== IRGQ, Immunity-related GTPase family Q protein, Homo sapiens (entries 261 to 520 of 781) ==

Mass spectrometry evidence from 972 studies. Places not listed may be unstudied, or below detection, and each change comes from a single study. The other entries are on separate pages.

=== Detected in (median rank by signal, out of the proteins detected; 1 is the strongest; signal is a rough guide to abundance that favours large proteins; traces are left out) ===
- LS180 cells; #2900 of 11000 (1 study)
- SK-MEL-239 cells; #1900 of 4700 (1 study)
- left atrium; #2000 of 5300 (1 study)
- colon; #1900 of 4400 (5 studies, 770 to 3000)
- coronary artery endothelial cells; #1900 of 4700 (3 studies, 1200 to 2200)
- primary hepatocytes; #2100 of 5400 (2 studies, 1500 to 2600)
- LPS141 cells; #2300 of 6600 (1 study)
- A549-hACE2 cells (Homo sapiens with Severe acute respiratory syndrome coronavirus 2); #2300 of 6700 (1 study)
- BE(2)-C cells; #2400 of 7400 (1 study)
- A549 cells (Homo sapiens with Influenza B virus); #2100 of 5300 (1 study)
- fibroblasts (Homo sapiens with human cytomegalovirus); #2300 of 6600 (1 study)
- dermal lymphatic endothelial cells; #1900 of 4600 (1 study)
- A549-hACE2 cells; #2300 of 6700 (1 study)
- cardiac organoids; #2100 of 5200 (2 studies, 1700 to 2500)
- frontal cortex; #1800 of 3900 (4 studies, 1200 to 2200)
- SW1463 cells; #2700 of 8600 (1 study)
- Hep3B2.1-7 cells; #2300 of 6600 (1 study)
- OE33 cells; #2100 of 5500 (1 study)
- Huh7 cells (Homo sapiens with Severe acute respiratory syndrome coronavirus 2); #2200 of 5900 (2 studies, 1800 to 2600)
- TEX cells; #2400 of 6800 (1 study)
- BJ-5ta cells; #2300 of 6400 (1 study)
- MEL202 R625G-DEG cells; #2600 of 7900 (1 study)
- sensorimotor cortex; #1600 of 3200 (1 study)
- A549 cells (Homo sapiens with Influenza A virus); #2400 of 7100 (4 studies, 2100 to 3300)
- HFFF2 cells; #2400 of 6700 (1 study)
- RD cells; #2600 of 7700 (2 studies, 2000 to 3100)
- blastocyst; #2200 of 5800 (1 study)
- HAP1 cells; #2500 of 7100 (10 studies, middle half 2200 to 2700)
- pancreas; #2300 of 6200 (3 studies, 800 to 3300)
- bladder cancer cell lines; #2000 of 4900 (1 study)
- HPNE cells; #2100 of 4900 (1 study)
- foreskin fibroblasts; #2100 of 4900 (2 studies, 1800 to 2400)
- Calu-3 cells (Homo sapiens with Severe acute respiratory syndrome coronavirus 2); #2500 of 7400 (4 studies, 1800 to 3400)
- mature monocyte-derived dendritic cells (Homo sapiens with human herpesvirus 2); #1800 of 3800 (1 study)
- melanoma; #2500 of 7300 (3 studies, 1200 to 2600)
- Jurkat cells; #2400 of 6500 (13 studies, middle half 2000 to 2600)
- urothelial cells; #2600 of 7500 (1 study)
- CD8+ CAR-T cells; #2400 of 6400 (1 study)
- MIA PaCa-2 cells; #2300 of 6100 (9 studies, middle half 2100 to 2700)
- SCC13 cells; #1900 of 4400 (1 study)
- iPSC-derived macrophages; #2000 of 4500 (4 studies, 1300 to 2100)
- MCF-7 cells; #2400 of 6400 (19 studies, middle half 2200 to 2900)
- myoblasts; #1500 of 2700 (2 studies, 1300 to 1800)
- OVCAR-3 cells; #2800 of 8700 (2 studies, 2100 to 3400)
- Ewing sarcoma cells; #2500 of 7300 (1 study)
- LNCaP cells; #2400 of 6300 (4 studies, 1700 to 2900)
- bone marrow mesenchymal progenitor cells; #1700 of 3500 (1 study)
- renal proximal tubular epithelial cells (Homo sapiens with BK polyomavirus); #2600 of 7500 (1 study)
- monocytes; #1700 of 3400 (2 studies, 1500 to 2000)
- blood platelets; #1900 of 4100 (1 study)
- HFFF-TERT fibroblasts (Homo sapiens with human cytomegalovirus); #2500 of 7300 (1 study)
- kidney tubulointerstitium; #2500 of 6800 (1 study)
- PC-3 cells; #2400 of 6600 (8 studies, middle half 2000 to 2800)
- hepatocyte spheroids; #1700 of 3400 (2 studies, 1600 to 1900)
- monocyte-derived mature dendritic cells (Homo sapiens with Human alphaherpesvirus 2); #1900 of 3900 (1 study)
- kidney cortex; #2300 of 6200 (1 study)
- LNCaP AI cells; #2500 of 6700 (1 study)
- LP-1 cells; #2700 of 8100 (1 study)
- dentate gyrus; #2100 of 4900 (1 study)
- MM.1S cells; #2300 of 5600 (8 studies, middle half 1900 to 2600)
- SK-BR-3 cells; #2200 of 5600 (3 studies, 810 to 2500)
- left ventricle myocardium; #1600 of 2700 (2 studies, 1400 to 1700)
- SW1990 cells; #2500 of 7000 (1 study)
- KMS-34 cells; #2100 of 4700 (1 study)
- synovial fibroblasts; #1900 of 4100 (2 studies, 1500 to 2400)
- Ramos cells; #2400 of 6600 (3 studies, 1900 to 2700)
- glioblastoma tumor; #1700 of 3100 (1 study)
- A549-ACE2 cells (Homo sapiens with Severe acute respiratory syndrome coronavirus 2); #2300 of 5700 (3 studies, 2000 to 2800)
- middle temporal gyrus; #1700 of 3200 (1 study)
- cultured adipocytes; #2300 of 6000 (1 study)
- macrophages; #1800 of 3600 (2 studies, 1000 to 2600)
- myoblasts (Homo sapiens with Zika virus); #1700 of 3300 (1 study)
- K562 cells; #2500 of 6500 (18 studies, middle half 2000 to 3500)
- nasal epithelium ALI culture (Homo sapiens with Severe acute respiratory syndrome coronavirus 2); #2000 of 4300 (1 study)
- hepatic progenitor cells; #1800 of 3400 (1 study)
- urothelial cells (Homo sapiens with BK polyomavirus); #2600 of 7500 (1 study)
- SK-N-SH cells (Homo sapiens with Severe acute respiratory syndrome coronavirus 2); #2100 of 4600 (1 study)
- teratoma; #1800 of 3400 (1 study)
- pancreatic β-like cell spheroids; #1500 of 2400 (1 study)
- Hs 578T cells; #2300 of 5600 (2 studies, 1700 to 2900)
- heart left ventricle; #2500 of 6800 (2 studies, 1900 to 3200)
- SKOV3-IP1 cells; #2500 of 6300 (1 study)
- SW480 cells; #2700 of 7400 (6 studies, 2000 to 3400)
- pancreatic stellate cells; #2000 of 4200 (1 study)
- cancer-associated fibroblasts; #2600 of 6700 (2 studies, 2200 to 2900)
- skeletal muscle; #1900 of 3700 (4 studies, 1800 to 3500)
- N/TERT keratinocytes; #2100 of 4700 (1 study)
- exocrine pancreas; #2400 of 5800 (2 studies, 2200 to 2600)
- 1BR3-hTERT cells; #2700 of 7400 (1 study)
- organotypic epidermis; #2600 of 6700 (1 study)
- skin fibroblasts; #2100 of 4400 (7 studies, 1300 to 2400)
- hepatocyte-like cells; #1800 of 3300 (1 study)
- HepG2 cells; #2500 of 6200 (19 studies, middle half 1900 to 3000)
- BT12 cells; #1500 of 2400 (1 study)
- renal proximal tubular epithelial cells; #2700 of 7500 (1 study)
- lung tumor; #2600 of 6600 (3 studies, 1900 to 4500)
- colon mucosa; #1900 of 3700 (4 studies, 1700 to 3200)
- MO3.13 cells; #1800 of 3200 (1 study)
- ERα-CALUX cells; #2200 of 4700 (1 study)
- Merkel cell carcinoma xenograft tumor (Homo sapiens with Mus musculus); #3300 of 11000 (1 study)
- Huh7 cells (Homo sapiens with SARS coronavirus); #2600 of 6500 (1 study)
- MRC-5 cells; #2200 of 4700 (2 studies)
- skin; #2000 of 4100 (6 studies, 1700 to 2600)
- WaGa cells (Homo sapiens with Merkel cell polyomavirus); #2100 of 4200 (1 study)
- SiHa cells (Homo sapiens with Human papillomavirus type 16); #2000 of 3900 (1 study)
- kidney organoids; #1900 of 3500 (1 study)
- temporal lobe; #2000 of 3800 (1 study)
- SW480 and SW620 cells; #1900 of 3700 (1 study)
- NCI-H2030 cells; #2400 of 5600 (2 studies, 2100 to 2700)
- Calu-3 cells; #2800 of 7400 (2 studies, 1800 to 3700)
- C-28/I2 cells; #2000 of 3800 (1 study)
- nasal epithelium ALI culture; #2100 of 4300 (1 study)
- ChiPS4 cells; #2000 of 3900 (1 study)
- GSC456 glioblastoma stem cells; #2700 of 7000 (1 study)
- KGN cells; #2100 of 4100 (3 studies, 1500 to 2200)
- PeTa cells; #1900 of 3700 (1 study)
- SQ20B cells; #1800 of 3200 (1 study)
- enteroids; #2600 of 6300 (1 study)
- colorectal adenoma; #2300 of 5200 (2 studies, 2000 to 2700)
- gastric cancer cell lines; #2800 of 7500 (1 study)
- monocyte-derived mature dendritic cells (Homo sapiens with Human alphaherpesvirus 1); #2000 of 3900 (1 study)
- A375 cells; #2500 of 6100 (11 studies, middle half 2100 to 2900)
- A549-ACE2 cells; #2400 of 5700 (3 studies, 2000 to 3100)
- RPE1 cells; #2000 of 3800 (4 studies, 1400 to 2200)
- H460 cells; #2700 of 6500 (1 study)
- Expi293F cells; #1900 of 3400 (1 study)
- RMG-1 cells; #1700 of 2500 (1 study)
- MOLM-13 cells; #2300 of 4800 (4 studies, 1500 to 2800)
- patient-derived tumoroids; #2700 of 6600 (1 study)
- circulating osteoprogenitor cells; #1800 of 2900 (1 study)
- liver spheroids; #2500 of 5900 (1 study)
- HPB-ALL cells; #1900 of 3200 (1 study)
- A549 cells (Homo sapiens with Severe acute respiratory syndrome coronavirus 2); #2200 of 4500 (3 studies, 1400 to 2500)
- dorsolateral prefrontal cortex; #1800 of 2800 (1 study)
- SEM cells; #3000 of 8100 (1 study)
- DLD-1 cells; #2300 of 4600 (5 studies, 1600 to 3200)
- liver; #2300 of 4800 (16 studies, middle half 1700 to 2800)
- HL-60 cells; #2500 of 5500 (4 studies, 1700 to 3400)
- A431 cells; #3000 of 7900 (3 studies, 2800 to 3400)
- colon goblet cells; #2800 of 6800 (1 study)
- HFF-1 cells (Homo sapiens with Human betaherpesvirus 5); #2400 of 5100 (1 study)
- EOL-1 cells; #2600 of 5900 (1 study)
- SUM159PT cells; #2500 of 5600 (5 studies, 1600 to 4400)
- aortic smooth muscle cells; #2400 of 5300 (1 study)
- D283 Med cells; #3300 of 9600 (1 study)
- HFFF-TERT fibroblasts (Homo sapiens with Human betaherpesvirus 5); #2800 of 7000 (2 studies, 2700 to 3000)
- OCI-AML2 cells; #2500 of 5200 (2 studies, 2200 to 2700)
- HFF-1 cells; #2500 of 5400 (3 studies, 2000 to 2600)
- ARPE-19 cells; #2800 of 6600 (2 studies, 1100 to 4400)
- Panc-1 cells; #2800 of 6600 (5 studies, 2200 to 4100)
- umbilical vein endothelial cells; #2600 of 5900 (3 studies, 1800 to 2800)
- intrahepatic cholangiocarcinoma cell lines; #1800 of 2700 (1 study)
- parietal cortex; #2100 of 3700 (1 study)
- OECM-1 cells; #2800 of 6700 (1 study)
- stem cell-derived cardiomyocyte aggregates; #2200 of 4000 (1 study)
- RKO cells; #2900 of 7000 (5 studies, 1700 to 3100)
- BT-549 cells; #2900 of 7000 (3 studies)
- MCF10A cells; #2900 of 7200 (5 studies, 2400 to 3100)
- skin mast cells; #1900 of 2900 (1 study)
- GAMG cells; #2900 of 7000 (2 studies, 2000 to 3800)
- Ishikawa cells; #2500 of 5400 (2 studies, 2400 to 2700)
- cortical plate; #1800 of 2600 (1 study)
- astrocytes (Homo sapiens with Severe acute respiratory syndrome coronavirus 2); #2600 of 5600 (1 study)
- iPSC-derived endothelial cells; #2900 of 6700 (1 study)
- U937 cells; #2700 of 5800 (5 studies, 2000 to 3600)
- SW620 cells; #2800 of 6700 (4 studies, 1500 to 3000)
- Huh7 xenograft tumor (Homo sapiens with Mus musculus); #2300 of 4400 (1 study)
- SUP-T1 cells; #1900 of 3100 (1 study)
- retinal pigment epithelium; #3000 of 7100 (1 study)
- cancer cell lines; #2900 of 6900 (2 studies, 2700 to 3200)
- OKF6/TERT1 cells; #2300 of 4100 (1 study)
- PEO1 cells; #2800 of 6300 (1 study)
- RS4;11 cells; #2700 of 5800 (1 study)
- Mono-Mac-6 cells; #2700 of 6000 (1 study)
- pancreatic tumor; #3200 of 8200 (2 studies, 3100 to 3300)
- PSN1 cells; #3300 of 8900 (1 study)
- A-498 cells; #2600 of 5300 (2 studies, 2300 to 2900)
- HSB-2 cells; #2000 of 3300 (1 study)
- left ventricle; #2600 of 5600 (4 studies, 2300 to 3400)
- SGBS preadipocytes; #1800 of 2600 (1 study)
- MEG-01 cells; #3000 of 7300 (2 studies, 2800 to 3200)
- ovarian tumor; #3000 of 7300 (3 studies, 2000 to 3300)
- OV231 cells; #3000 of 7200 (1 study)
- bone marrow stromal stem cells; #2200 of 3700 (1 study)
- CD8+ T cells; #1900 of 2900 (1 study)
- HaCaT cells; #3300 of 8400 (3 studies, 3200 to 3800)
- femoral artery; #2200 of 3600 (1 study)
- HFF-1 cells (Homo sapiens with Monkeypox virus); #2000 of 3000 (1 study)
- urinary bladder; #2400 of 4600 (1 study)
- SNU-C5 cells (Homo sapiens with Escherichia coli); #3400 of 9100 (1 study)
- germinal vesicle oocytes; #2800 of 6000 (1 study)
- glioblastoma primary cells; #2000 of 3200 (1 study)
- head and neck squamous cell carcinoma tumor; #3500 of 9200 (1 study)
- ECRF24 cells; #2100 of 3300 (1 study)
- cardiac microtissue; #2100 of 3300 (1 study)
- T47D cells; #2800 of 5700 (4 studies, 2500 to 2900)
- A431/CCKBR cells; #2200 of 3500 (1 study)
- PNT1A cells; #2700 of 5300 (1 study)
- Caco-2 cells (Homo sapiens with Severe acute respiratory syndrome coronavirus 2); #2600 of 5100 (4 studies, 1800 to 3200)
- pleura; #2700 of 5500 (1 study)
- MDA-MB-231-LM2 cells; #2700 of 5600 (1 study)
- SCC61 cells; #2100 of 3300 (1 study)
- HK-2 cells (Homo sapiens with Severe acute respiratory syndrome coronavirus 2); #2400 of 4300 (1 study)
- adipose tissue mast cells; #2000 of 3000 (1 study)
- synovial membrane; #3100 of 7000 (1 study)
- pericytes (Homo sapiens with Severe acute respiratory syndrome coronavirus 2); #3000 of 6500 (1 study)
- NCI-H1975 cells; #3300 of 7900 (1 study)
- KARPAS-45 cells; #2100 of 3400 (1 study)
- HT-1080 cells; #3300 of 8200 (3 studies, 1400 to 4300)
- liver metastasis; #3100 of 7000 (1 study)
- articular chondrocytes; #3200 of 7200 (1 study)
- SNU-C5 cells; #3300 of 8000 (1 study)
- AML cells; #2800 of 5700 (3 studies, 1900 to 3900)
- HD-MB03 cells; #2500 of 4300 (2 studies, 2400 to 2500)
- HFFF-TERT fibroblasts (Homo sapiens with Vaccinia virus); #3100 of 6900 (2 studies)
- neutrophils; #2300 of 3800 (2 studies, 1400 to 3200)
- AsPC-1 cells; #3100 of 6700 (1 study)
- H441 cells; #3300 of 7700 (2 studies)
- HGEK-16 gingival keratinocytes (Homo sapiens with Aggregatibacter aphrophilus); #2200 of 3300 (1 study)
- Caki-2 cells; #2100 of 3300 (1 study)
- RCC4 cells; #3000 of 6300 (1 study)
- HGEK-16 gingival keratinocytes (Homo sapiens with Aggregatibacter actinomycetemcomitans); #2200 of 3300 (1 study)
- BT-20 cells; #2900 of 6000 (2 studies, 2300 to 3500)
- blood; #2200 of 3400 (1 study)
- pericytes (Homo sapiens with Human immunodeficiency virus 1 with Severe acute respiratory syndrome coronavirus 2); #3000 of 6500 (1 study)
- valve interstitial cells; #3300 of 7600 (1 study)
- UPMM2 cells; #2100 of 3000 (1 study)
- CCRF-CEM cells; #2300 of 3600 (1 study)
- T-ALL cells; #3300 of 7500 (1 study)
- iPSC-derived microglia; #3100 of 6500 (3 studies, 2100 to 4400)
- HFFF-TERT fibroblasts; #3200 of 6900 (2 studies, 3000 to 3300)
- LS174T cells; #2600 of 4700 (2 studies, 1200 to 4000)
- Caco-2 cells; #2800 of 5200 (5 studies, 2100 to 3200)
- SK-N-BE(2) cells (Homo sapiens with Human alphaherpesvirus 3); #2900 of 5600 (1 study)
- iPSC-derived midbrain progenitor cells; #3100 of 6700 (1 study)
- breast; #3100 of 6600 (2 studies, 2800 to 3400)
- astrocytes (Homo sapiens with Human immunodeficiency virus 1 with Severe acute respiratory syndrome coronavirus 2); #2900 of 5600 (1 study)
- bone marrow mesenchymal stem cells; #2800 of 5500 (2 studies, 1800 to 3900)
- thoracic aorta; #3200 of 6800 (1 study)
- sperm; #3200 of 6800 (2 studies, 2500 to 3900)
- keratinocytes; #2500 of 4200 (3 studies, 1200 to 2700)
- OCI-AML3 cells; #2800 of 5200 (2 studies, 1900 to 3700)
- HUVEC-CS cells; #3000 of 5900 (1 study)
- T cells; #2800 of 5300 (2 studies, 2300 to 3300)
- occipital cortex; #2400 of 3800 (1 study)
- platelets; #2300 of 3500 (3 studies, 2100 to 2600)
- HCT116 cells; #3200 of 6500 (18 studies, middle half 2700 to 3400)
- colorectal cancer organoids; #3100 of 6300 (2 studies, 2900 to 3400)
- HGEK-16 gingival keratinocytes (Homo sapiens with Aggregatibacter aphrophilus with Aggregatibacter actinomycetemcomitans); #2300 of 3300 (1 study)
- MDA-MB-415 cells; #2500 of 4000 (1 study)
- bronchoalveolar lavage fluid; #2700 of 4600 (1 study)
- SD-1 cells; #3000 of 5700 (1 study)
- stem cell-derived cerebral organoids; #3000 of 5600 (1 study)
- interventricular septum; #3000 of 5400 (1 study)
- Ewing sarcoma xenograft tumors (Homo sapiens with Mus musculus); #3000 of 5600 (1 study)
- CD34+ hematopoietic stem/progenitor cells; #3400 of 7000 (1 study)
- NLF cells; #2400 of 3600 (1 study)
- SCaBER cells; #3000 of 5400 (1 study)
- H4 neuroglioma cells; #2400 of 3500 (1 study)
- CD4+ T cells; #3600 of 7700 (2 studies, 2500 to 4700)